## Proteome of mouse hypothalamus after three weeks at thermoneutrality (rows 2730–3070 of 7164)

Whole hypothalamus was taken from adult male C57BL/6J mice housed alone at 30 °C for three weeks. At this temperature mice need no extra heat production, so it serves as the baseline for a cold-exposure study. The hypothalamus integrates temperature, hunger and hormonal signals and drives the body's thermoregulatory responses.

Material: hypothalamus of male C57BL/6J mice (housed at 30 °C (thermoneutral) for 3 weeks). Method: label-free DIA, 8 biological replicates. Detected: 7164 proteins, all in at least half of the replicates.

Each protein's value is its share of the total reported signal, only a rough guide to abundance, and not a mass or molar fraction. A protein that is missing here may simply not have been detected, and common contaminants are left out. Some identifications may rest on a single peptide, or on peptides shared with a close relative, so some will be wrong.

2730. Tbc1d7 – TBC1 domain family member 7 — 29 ppm
2731. Snrpd1 – Small nuclear ribonucleoprotein Sm D1 — 29 ppm
2732. Usp46/Usp12 – Ubiquitin carboxyl-terminal hydrolase 46 — 29 ppm
2733. Rbbp4/Rbbp7 – Histone-binding protein RBBP4 — 29 ppm
2734. Atl2 – Atlastin-2 — 29 ppm
2735. Ppp2r5b – Serine/threonine-protein phosphatase 2A 56 kDa regulatory subunit beta isoform — 29 ppm
2736. Fnta – Protein farnesyltransferase/geranylgeranyltransferase type-1 subunit alpha — 29 ppm
2737. Sec13 – Protein SEC13 homolog — 29 ppm
2738. Tecpr1 – Tectonin beta-propeller repeat-containing protein 1 — 29 ppm
2739. Exoc7 – Exocyst complex component 7 — 29 ppm
2740. C2cd4c – C2 calcium-dependent domain-containing protein 4C — 29 ppm
2741. Csk – Tyrosine-protein kinase CSK — 29 ppm
2742. Acp2 – Lysosomal acid phosphatase — 29 ppm
2743. Uggt1 – UDP-glucose:glycoprotein glucosyltransferase 1 — 29 ppm
2744. Elavl3 – ELAV-like protein 3 — 29 ppm
2745. Syap1 – Synapse-associated protein 1 — 29 ppm
2746. Cfap418 – Cilia- and flagella-associated protein 418 — 29 ppm
2747. Borcs5 – BLOC-1-related complex subunit 5 — 29 ppm
2748. Wdr91 – WD repeat-containing protein 91 — 29 ppm
2749. Brsk2 – Serine/threonine-protein kinase BRSK2 — 29 ppm
2750. Sema4b – Semaphorin-4B — 29 ppm
2751. Rmdn1 – Regulator of microtubule dynamics protein 1 — 29 ppm
2752. Slc9a1 – Sodium/hydrogen exchanger 1 — 29 ppm
2753. Iqcb1 – IQ calmodulin-binding motif-containing protein 1 — 29 ppm
2754. Cacna2d3 – Voltage-dependent calcium channel subunit alpha-2/delta-3 — 29 ppm
2755. Rbfox3/Rbfox1 – RNA binding protein fox-1 homolog 3 — 29 ppm
2756. Ngef – Ephexin-1 — 29 ppm
2757. Slc39a10 – Zinc transporter ZIP10 — 29 ppm
2758. Hspa14 – Heat shock 70 kDa protein 14 — 29 ppm
2759. Zfr – Zinc finger RNA-binding protein — 29 ppm
2760. Csnk1d/Csnk1e – Casein kinase I isoform delta — 29 ppm
2761. Cbl – E3 ubiquitin-protein ligase CBL — 29 ppm
2762. Lamtor1 – Ragulator complex protein LAMTOR1 — 29 ppm
2763. Cbarp – Voltage-dependent calcium channel beta subunit-associated regulatory protein — 29 ppm
2764. Mybbp1a – Myb-binding protein 1A — 29 ppm
2765. Msrb2 – Methionine-R-sulfoxide reductase B2, mitochondrial — 29 ppm
2766. Mrpl9 – Large ribosomal subunit protein bL9m — 29 ppm
2767. Kpna1 – Importin subunit alpha-5 — 29 ppm
2768. Tjp1 – Tight junction protein 1 — 29 ppm
2769. Tjp2 – Tight junction protein 2 — 29 ppm
2770. Samd14 – Sterile alpha motif domain-containing protein 14 — 29 ppm
2771. Ero1a – ERO1-like protein alpha — 29 ppm
2772. Zwint – Outer kinetochore KNL1 complex subunit ZWINT — 29 ppm
2773. Crat – Carnitine O-acetyltransferase — 29 ppm
2774. Cdc42bpa – Serine/threonine-protein kinase MRCK alpha — 29 ppm
2775. Hook1/Hook3 – Protein Hook homolog 1 — 29 ppm
2776. Csdc2 – Cold shock domain-containing protein C2 — 29 ppm
2777. Npc2 – NPC intracellular cholesterol transporter 2 — 29 ppm
2778. Tsc22d3 – TSC22 domain family protein 3 — 29 ppm
2779. Lnpep – Leucyl-cystinyl aminopeptidase — 29 ppm
2780. Unc80 – Protein unc-80 homolog — 29 ppm
2781. Cartpt – Cocaine- and amphetamine-regulated transcript protein — 29 ppm
2782. Kif1c/Kif1a/Kif1b – Kinesin-like protein KIF1C — 29 ppm
2783. Ccny – Cyclin-Y — 29 ppm
2784. Bbs2 – BBSome complex member BBS2 — 29 ppm
2785. Tsg101 – Tumor susceptibility gene 101 protein — 29 ppm
2786. Hnrnpll – Heterogeneous nuclear ribonucleoprotein L-like — 29 ppm
2787. Rapgef4 – Rap guanine nucleotide exchange factor 4 — 29 ppm
2788. Ggct – Gamma-glutamylcyclotransferase — 29 ppm
2789. Sqstm1 – Sequestosome-1 — 29 ppm
2790. Snapin – SNARE-associated protein Snapin — 29 ppm
2791. Slc18a2 – Synaptic vesicular amine transporter — 29 ppm
2792. Rtn4ip1 – NAD(P)H oxidoreductase RTN4IP1, mitochondrial — 28 ppm
2793. Dtnb/Dtna – Dystrobrevin beta — 28 ppm
2794. Mtmr7 – Phosphatidylinositol-3-phosphate phosphatase MTMR7 — 28 ppm
2795. Lrrc40 – Leucine-rich repeat-containing protein 40 — 28 ppm
2796. Pten – Phosphatidylinositol 3,4,5-trisphosphate 3-phosphatase and dual-specificity protein phosphatase PTEN — 28 ppm
2797. Rsu1 – Ras suppressor protein 1 — 28 ppm
2798. Dip2b – Disco-interacting protein 2 homolog B — 28 ppm
2799. Tm9sf4 – Transmembrane 9 superfamily member 4 — 28 ppm
2800. Nmd3 – 60S ribosomal export protein NMD3 — 28 ppm
2801. Slc13a3 – Na(+)/dicarboxylate cotransporter 3 — 28 ppm
2802. Get4 – Golgi to ER traffic protein 4 homolog — 28 ppm
2803. Sidt2/Myo5a – SID1 transmembrane family member 2 — 28 ppm
2804. Prrt1 – Proline-rich transmembrane protein 1 — 28 ppm
2805. Slc39a12 – Zinc transporter ZIP12 — 28 ppm
2806. Mindy1 – Ubiquitin carboxyl-terminal hydrolase MINDY-1 — 28 ppm
2807. Ptma – Prothymosin alpha — 28 ppm
2808. Coq6 – Ubiquinone biosynthesis monooxygenase COQ6, mitochondrial — 28 ppm
2809. Fga – Fibrinogen alpha chain — 28 ppm
2810. Rab11fip2 – Rab11 family-interacting protein 2 — 28 ppm
2811. Nsun2 – RNA cytosine C(5)-methyltransferase NSUN2 — 28 ppm
2812. Cpne3/Cpne1 – Copine-3 — 28 ppm
2813. Exoc6b – Exocyst complex component 6B — 28 ppm
2814. Wnk1 – Serine/threonine-protein kinase WNK1 — 28 ppm
2815. Ephx1 – Epoxide hydrolase 1 — 28 ppm
2816. Rnf126 – E3 ubiquitin-protein ligase RNF126 — 28 ppm
2817. Trim9 – E3 ubiquitin-protein ligase TRIM9 — 28 ppm
2818. Tpgs2 – Tubulin polyglutamylase complex subunit 2 — 28 ppm
2819. Ppm1g – Protein phosphatase 1G — 28 ppm
2820. Hdhd3 – Haloacid dehalogenase-like hydrolase domain-containing protein 3 — 28 ppm
2821. Hdac6 – Protein deacetylase HDAC6 — 28 ppm
2822. Ranbp3 – Ran-binding protein 3 — 28 ppm
2823. Shmt2 – Serine hydroxymethyltransferase, mitochondrial — 28 ppm
2824. Gnpda2 – Glucosamine-6-phosphate deaminase 2 — 28 ppm
2825. Gfus – GDP-L-fucose synthase — 28 ppm
2826. Vps25 – Vacuolar protein-sorting-associated protein 25 — 28 ppm
2827. Arhgap44 – Rho GTPase-activating protein 44 — 28 ppm
2828. Arpin – Arpin — 28 ppm
2829. Kctd8/Kctd12 – BTB/POZ domain-containing protein KCTD8 — 28 ppm
2830. Vac14 – Protein VAC14 homolog — 28 ppm
2831. Mtss2 – Protein MTSS 2 — 28 ppm
2832. Hspa1a – Heat shock 70 kDa protein 1A — 28 ppm
2833. mt-Co3 – Cytochrome c oxidase subunit 3 — 28 ppm
2834. Cdc42ep4 – Cdc42 effector protein 4 — 28 ppm
2835. Lrrc4b – Leucine-rich repeat-containing protein 4B — 28 ppm
2836. Bicd2 – Protein bicaudal D homolog 2 — 28 ppm
2837. Agt – Angiotensinogen — 28 ppm
2838. Stam2/Stam – Signal transducing adapter molecule 2 — 28 ppm
2839. Vwa8 – von Willebrand factor A domain-containing protein 8 — 28 ppm
2840. Thumpd3 – tRNA (guanine(6)-N(2))-methyltransferase THUMP3 — 28 ppm
2841. Drap1 – Dr1-associated corepressor — 28 ppm
2842. Coro2a – Coronin-2A — 28 ppm
2843. Rab27a – Ras-related protein Rab-27A — 28 ppm
2844. Setd7 – Histone-lysine N-methyltransferase SETD7 — 28 ppm
2845. Scyl2 – SCY1-like protein 2 — 28 ppm
2846. Gnrh1 – Progonadoliberin-1 — 28 ppm
2847. Arhgef12 – Rho guanine nucleotide exchange factor 12 — 28 ppm
2848. Anxa11 – Annexin A11 — 28 ppm
2849. Plcl2 – Inactive phospholipase C-like protein 2 — 28 ppm
2850. Dnajc3 – DnaJ homolog subfamily C member 3 — 28 ppm
2851. Twf2 – Twinfilin-2 — 28 ppm
2852. Sf1 – Splicing factor 1 — 28 ppm
2853. Gde1 – Glycerophosphodiester phosphodiesterase 1 — 27 ppm
2854. Gnpda1 – Glucosamine-6-phosphate deaminase 1 — 27 ppm
2855. Acy1 – Aminoacylase-1 — 27 ppm
2856. Elavl4 – ELAV-like protein 4 — 27 ppm
2857. Pnoc – Prepronociceptin — 27 ppm
2858. Nipal3 – NIPA-like protein 3 — 27 ppm
2859. Igsf21 – Immunoglobulin superfamily member 21 — 27 ppm
2860. Ank1 – Ankyrin-1 — 27 ppm
2861. Hectd1 – E3 ubiquitin-protein ligase HECTD1 — 27 ppm
2862. Pde4a/Pde4d – 3',5'-cyclic-AMP phosphodiesterase 4A — 27 ppm
2863. Dnajc9 – DnaJ homolog subfamily C member 9 — 27 ppm
2864. Terf2ip – Telomeric repeat-binding factor 2-interacting protein 1 — 27 ppm
2865. H2ac4/H2ac6/H2ac7/… – Histone H2A type 1-B — 27 ppm
2866. Taco1 – Translational activator of cytochrome c oxidase 1 — 27 ppm
2867. Fto – Alpha-ketoglutarate-dependent dioxygenase FTO — 27 ppm
2868. Ube4b – Ubiquitin conjugation factor E4 B — 27 ppm
2869. Adgra1 – Adhesion G protein-coupled receptor A1 — 27 ppm
2870. Uros – Uroporphyrinogen-III synthase — 27 ppm
2871. Mrps23 – Small ribosomal subunit protein mS23 — 27 ppm
2872. Top2b – DNA topoisomerase 2-beta — 27 ppm
2873. Usp8 – Ubiquitin carboxyl-terminal hydrolase 8 — 27 ppm
2874. Strip1 – Striatin-interacting protein 1 — 27 ppm
2875. Necab1 – N-terminal EF-hand calcium-binding protein 1 — 27 ppm
2876. Agap2 – Arf-GAP with GTPase, ANK repeat and PH domain-containing protein 2 — 27 ppm
2877. Arfgef2 – Brefeldin A-inhibited guanine nucleotide-exchange protein 2 — 27 ppm
2878. Tial1 – Nucleolysin TIAR — 27 ppm
2879. Acbd3 – Golgi resident protein GCP60 — 27 ppm
2880. Mtcl1/Mtcl3 – Microtubule cross-linking factor 1 — 27 ppm
2881. Pomc – Pro-opiomelanocortin — 27 ppm
2882. Gabrg2 – Gamma-aminobutyric acid receptor subunit gamma-2 — 27 ppm
2883. Cad – Multifunctional protein CAD — 27 ppm
2884. Znf445 – Zinc finger protein 445 — 27 ppm
2885. Cbs – Cystathionine beta-synthase — 27 ppm
2886. Exoc8 – Exocyst complex component 8 — 27 ppm
2887. Lpgat1 – Acyl-CoA:lysophosphatidylglycerol acyltransferase 1 — 27 ppm
2888. Lsm8 – U6 snRNA-associated Sm-like protein LSm8 — 27 ppm
2889. Pcp4l1 – Purkinje cell protein 4-like protein 1 — 27 ppm
2890. Sdhd – Succinate dehydrogenase [ubiquinone] cytochrome b small subunit, mitochondrial — 27 ppm
2891. Mal – Myelin and lymphocyte protein — 27 ppm
2892. Hint3 – Adenosine 5'-monophosphoramidase HINT3 — 27 ppm
2893. Msi2 – RNA-binding protein Musashi homolog 2 — 27 ppm
2894. Rp2 – Protein XRP2 — 27 ppm
2895. Hip1r – Huntingtin-interacting protein 1-related protein — 27 ppm
2896. Rps6ka2 – Ribosomal protein S6 kinase alpha-2 — 27 ppm
2897. Dmxl1 – DmX-like protein 1 — 27 ppm
2898. Usp11 – Ubiquitin carboxyl-terminal hydrolase 11 — 27 ppm
2899. Ric8b – Chaperone Ric-8B — 27 ppm
2900. Dglucy – D-glutamate cyclase, mitochondrial — 27 ppm
2901. Arsa – Arylsulfatase A — 27 ppm
2902. Ift22 – Intraflagellar transport protein 22 homolog — 27 ppm
2903. Iglon5 – IgLON family member 5 — 27 ppm
2904. Tns3 – Tensin-3 — 26 ppm
2905. Gfer – FAD-linked sulfhydryl oxidase ALR — 26 ppm
2906. Mtmr1 – Phosphatidylinositol-3-phosphate phosphatase MTMR1 — 26 ppm
2907. Tcea1 – Transcription elongation factor A protein 1 — 26 ppm
2908. Scfd1 – Sec1 family domain-containing protein 1 — 26 ppm
2909. Xpnpep1 – Xaa-Pro aminopeptidase 1 — 26 ppm
2910. Nit1 – Deaminated glutathione amidase — 26 ppm
2911. L2hgdh – L-2-hydroxyglutarate dehydrogenase, mitochondrial — 26 ppm
2912. Slc23a2 – Solute carrier family 23 member 2 — 26 ppm
2913. Plaa – Phospholipase A-2-activating protein — 26 ppm
2914. Pcsk2 – Neuroendocrine convertase 2 — 26 ppm
2915. Csnk1g2/Csnk1g3 – Casein kinase I isoform gamma-2 — 26 ppm
2916. Hspa12b – Heat shock 70 kDa protein 12B — 26 ppm
2917. Ak5 – Adenylate kinase isoenzyme 5 — 26 ppm
2918. Scrib – Protein scribble homolog — 26 ppm
2919. Apc – Adenomatous polyposis coli protein — 26 ppm
2920. Ap1s1 – AP-1 complex subunit sigma-1A — 26 ppm
2921. Adcy9 – Adenylate cyclase type 9 — 26 ppm
2922. Lamp5 – Lysosome-associated membrane glycoprotein 5 — 26 ppm
2923. Dtx3 – Probable E3 ubiquitin-protein ligase DTX3 — 26 ppm
2924. Copg2/Copg1 – Coatomer subunit gamma-2 — 26 ppm
2925. Thumpd1 – THUMP domain-containing protein 1 — 26 ppm
2926. Arl1 – ADP-ribosylation factor-like protein 1 — 26 ppm
2927. Tnpo3 – Transportin-3 — 26 ppm
2928. Nudt16 – U8 snoRNA-decapping enzyme — 26 ppm
2929. Snrnp200 – U5 small nuclear ribonucleoprotein 200 kDa helicase — 26 ppm
2930. Ppfia2 – Liprin-alpha-2 — 26 ppm
2931. Babam1 – BRISC and BRCA1-A complex member 1 — 26 ppm
2932. Tp53bp1 – TP53-binding protein 1 — 26 ppm
2933. Susd2 – Sushi domain-containing protein 2 — 26 ppm
2934. Crtc1 – CREB-regulated transcription coactivator 1 — 26 ppm
2935. Mical3 – [F-actin]-monooxygenase MICAL3 — 26 ppm
2936. Hmgb3 – High mobility group protein B3 — 26 ppm
2937. Polrmt – DNA-directed RNA polymerase, mitochondrial — 26 ppm
2938. Lgi2 – Leucine-rich repeat LGI family member 2 — 26 ppm
2939. Pip4k2c – Phosphatidylinositol 5-phosphate 4-kinase type-2 gamma — 26 ppm
2940. Reps2 – RalBP1-associated Eps domain-containing protein 2 — 26 ppm
2941. Adcy5 – Adenylate cyclase type 5 — 26 ppm
2942. Astn1 – Astrotactin-1 — 26 ppm
2943. Gfod1 – Glucose-fructose oxidoreductase domain-containing protein 1 — 26 ppm
2944. Stk32c – Serine/threonine-protein kinase 32C — 26 ppm
2945. Cpsf6 – Cleavage and polyadenylation specificity factor subunit 6 — 26 ppm
2946. Msra – Mitochondrial peptide methionine sulfoxide reductase — 26 ppm
2947. Nde1/Ndel1 – Nuclear distribution protein nudE homolog 1 — 26 ppm
2948. Gpx3 – Glutathione peroxidase 3 — 26 ppm
2949. Pon2 – Serum paraoxonase/arylesterase 2 — 26 ppm
2950. S100a10 – Protein S100-A10 — 26 ppm
2951. Mgll – Monoglyceride lipase — 26 ppm
2952. Bckdhb – 2-oxoisovalerate dehydrogenase subunit beta, mitochondrial — 26 ppm
2953. Vipas39 – Spermatogenesis-defective protein 39 homolog — 26 ppm
2954. Gpt2 – Alanine aminotransferase 2 — 26 ppm
2955. Ptms – Parathymosin — 26 ppm
2956. Pex14 – Peroxisomal membrane protein PEX14 — 26 ppm
2957. Nrn1 – Neuritin — 26 ppm
2958. Chid1 – Chitinase domain-containing protein 1 — 26 ppm
2959. Dgkq – Diacylglycerol kinase theta — 26 ppm
2960. Dtymk – Thymidylate kinase — 26 ppm
2961. Dctn5 – Dynactin subunit 5 — 26 ppm
2962. Desi1 – Desumoylating isopeptidase 1 — 26 ppm
2963. Q9CPS8 – Small membrane A-kinase anchor protein — 26 ppm
2964. Poglut1 – Protein O-glucosyltransferase 1 — 26 ppm
2965. F3 – Tissue factor — 26 ppm
2966. Abcd3 – ATP-binding cassette sub-family D member 3 — 26 ppm
2967. Rab24 – Ras-related protein Rab-24 — 26 ppm
2968. Kcna6 – Potassium voltage-gated channel subfamily A member 6 — 26 ppm
2969. Arhgap6 – Rho GTPase-activating protein 6 — 26 ppm
2970. Syt6 – Synaptotagmin-6 — 26 ppm
2971. Rgs17 – Regulator of G-protein signaling 17 — 26 ppm
2972. Derl1 – Derlin-1 — 25 ppm
2973. Amotl1 – Angiomotin-like protein 1 — 25 ppm
2974. Ppp2r2d – Serine/threonine-protein phosphatase 2A 55 kDa regulatory subunit B delta isoform — 25 ppm
2975. Apoa4 – Apolipoprotein A-IV — 25 ppm
2976. Smim13 – Small integral membrane protein 13 — 25 ppm
2977. Kcnc1 – Voltage-gated potassium channel KCNC1 — 25 ppm
2978. Ddx42 – ATP-dependent RNA helicase DDX42 — 25 ppm
2979. Top1 – DNA topoisomerase 1 — 25 ppm
2980. Nck2 – Cytoplasmic protein NCK2 — 25 ppm
2981. Dnajc8 – DnaJ homolog subfamily C member 8 — 25 ppm
2982. Cyld – Ubiquitin carboxyl-terminal hydrolase CYLD — 25 ppm
2983. Rragb/Rraga – Ras-related GTP-binding protein B — 25 ppm
2984. Aplp2 – Amyloid beta precursor like protein 2 — 25 ppm
2985. Thsd7a – Thrombospondin type-1 domain-containing protein 7A — 25 ppm
2986. Ptpn9 – Tyrosine-protein phosphatase non-receptor type 9 — 25 ppm
2987. Bpnt2 – Golgi-resident adenosine 3',5'-bisphosphate 3'-phosphatase — 25 ppm
2988. Gmds – GDP-mannose 4,6 dehydratase — 25 ppm
2989. Celf1 – CUGBP Elav-like family member 1 — 25 ppm
2990. Ccdc136 – Coiled-coil domain-containing protein 136 — 25 ppm
2991. Sec23ip – SEC23-interacting protein — 25 ppm
2992. Ggt1 – Glutathione hydrolase 1 proenzyme — 25 ppm
2993. Mta1 – Metastasis-associated protein MTA1 — 25 ppm
2994. Tusc3 – Dolichyl-diphosphooligosaccharide--protein glycosyltransferase subunit TUSC3 — 25 ppm
2995. Lsm6 – U6 snRNA-associated Sm-like protein LSm6 — 25 ppm
2996. Slc6a4 – Sodium-dependent serotonin transporter — 25 ppm
2997. Prkaa1/Prkaa2 – 5'-AMP-activated protein kinase catalytic subunit alpha-1 — 25 ppm
2998. Fam98a/Fam98b – Protein FAM98A — 25 ppm
2999. Ptk2/Ptk2b – Focal adhesion kinase 1 — 25 ppm
3000. Trappc4 – Trafficking protein particle complex subunit 4 — 25 ppm
3001. Wdr48 – WD repeat-containing protein 48 — 25 ppm
3002. Sorcs2 – VPS10 domain-containing receptor SorCS2 — 25 ppm
3003. Fam171a2 – Protein FAM171A2 — 25 ppm
3004. Chek1 – Serine/threonine-protein kinase Chk1 — 25 ppm
3005. Stx16 – Syntaxin-16 — 25 ppm
3006. Ubr4 – E3 ubiquitin-protein ligase UBR4 — 25 ppm
3007. Selenom – Selenoprotein M — 25 ppm
3008. Myo9b – Unconventional myosin-IXb — 25 ppm
3009. Arf3 – ADP-ribosylation factor 3 — 25 ppm
3010. Cystm1 – Cysteine-rich and transmembrane domain-containing protein 1 — 25 ppm
3011. Reps1 – RalBP1-associated Eps domain-containing protein 1 — 25 ppm
3012. Gabra3 – Gamma-aminobutyric acid receptor subunit alpha-3 — 25 ppm
3013. Cspg4 – Chondroitin sulfate proteoglycan 4 — 25 ppm
3014. Mavs – Mitochondrial antiviral-signaling protein — 25 ppm
3015. Ccdc127 – Coiled-coil domain-containing protein 127 — 25 ppm
3016. Vps37c – Vacuolar protein sorting-associated protein 37C — 25 ppm
3017. Abhd4 – (Lyso)-N-acylphosphatidylethanolamine lipase — 25 ppm
3018. Mink1 – Misshapen-like kinase 1 — 25 ppm
3019. Mcrip1 – Mapk-regulated corepressor-interacting protein 1 — 25 ppm
3020. Erlin1 – Erlin-1 — 25 ppm
3021. Rundc3a – RUN domain-containing protein 3A — 25 ppm
3022. Cnbp – CCHC-type zinc finger nucleic acid binding protein — 25 ppm
3023. Bcl2l2 – Bcl-2-like protein 2 — 25 ppm
3024. Ptk2b – Protein-tyrosine kinase 2-beta — 25 ppm
3025. Atp8a2 – Phospholipid-transporting ATPase IB — 25 ppm
3026. Cpne9/Cpne5/Cpne8 – Copine-9 — 25 ppm
3027. Hddc2 – 5'-deoxynucleotidase HDDC2 — 25 ppm
3028. Osbp – Oxysterol-binding protein 1 — 25 ppm
3029. Slc12a9 – Solute carrier family 12 member 9 — 25 ppm
3030. Gfm1 – Elongation factor G, mitochondrial — 25 ppm
3031. Actl6b/Actl6a – Actin-like protein 6B — 25 ppm
3032. Fchsd2 – F-BAR and double SH3 domains protein 2 — 25 ppm
3033. Fbxo41 – F-box only protein 41 — 25 ppm
3034. Tph2 – Tryptophan 5-hydroxylase 2 — 25 ppm
3035. Rrbp1 – Ribosome-binding protein 1 — 25 ppm
3036. Svop – Synaptic vesicle 2-related protein — 25 ppm
3037. Trappc2l – Trafficking protein particle complex subunit 2-like protein — 24 ppm
3038. Ube2d1 – Ubiquitin-conjugating enzyme E2 D1 — 24 ppm
3039. Celf6/Celf4 – CUGBP Elav-like family member 6 — 24 ppm
3040. Mapk8ip3 – C-Jun-amino-terminal kinase-interacting protein 3 — 24 ppm
3041. Chchd2 – Coiled-coil-helix-coiled-coil-helix domain-containing protein 2 — 24 ppm
3042. Cbr3 – Carbonyl reductase [NADPH] 3 — 24 ppm
3043. Pym1 – Partner of Y14 and mago — 24 ppm
3044. Nudt5 – ADP-sugar pyrophosphatase — 24 ppm
3045. Cnot1 – CCR4-NOT transcription complex subunit 1 — 24 ppm
3046. Arl15 – ADP-ribosylation factor-like protein 15 — 24 ppm
3047. Cope – Coatomer subunit epsilon — 24 ppm
3048. Dock9 – Dedicator of cytokinesis protein 9 — 24 ppm
3049. Adgrb1 – Adhesion G protein-coupled receptor B1 — 24 ppm
3050. Dcun1d1 – DCN1-like protein 1 — 24 ppm
3051. Exoc2 – Exocyst complex component 2 — 24 ppm
3052. Sort1 – Sortilin — 24 ppm
3053. Mblac1 – Metallo-beta-lactamase domain-containing protein 1 — 24 ppm
3054. Dap3 – Small ribosomal subunit protein mS29 — 24 ppm
3055. Agap1 – Arf-GAP with GTPase, ANK repeat and PH domain-containing protein 1 — 24 ppm
3056. Atp13a1 – Endoplasmic reticulum transmembrane helix translocase — 24 ppm
3057. Glb1 – Beta-galactosidase — 24 ppm
3058. Dnajb1 – DnaJ homolog subfamily B member 1 — 24 ppm
3059. Spryd7 – SPRY domain-containing protein 7 — 24 ppm
3060. Bcap29 – B-cell receptor-associated protein 29 — 24 ppm
3061. Ube2e3/Ube2e2 – Ubiquitin-conjugating enzyme E2 E3 — 24 ppm
3062. Mpc1 – Mitochondrial pyruvate carrier 1 — 24 ppm
3063. Acan – Aggrecan core protein — 24 ppm
3064. Gpr162 – Probable G-protein coupled receptor 162 — 24 ppm
3065. Setd3 – Actin-histidine N-methyltransferase — 24 ppm
3066. Trappc6b – Trafficking protein particle complex subunit 6B — 24 ppm
3067. Nudt9 – ADP-ribose pyrophosphatase, mitochondrial — 24 ppm
3068. Usp10 – Ubiquitin carboxyl-terminal hydrolase 10 — 24 ppm
3069. Ep300/Crebbp – Histone acetyltransferase p300 — 24 ppm
3070. Cpne4 – Copine-4 — 24 ppm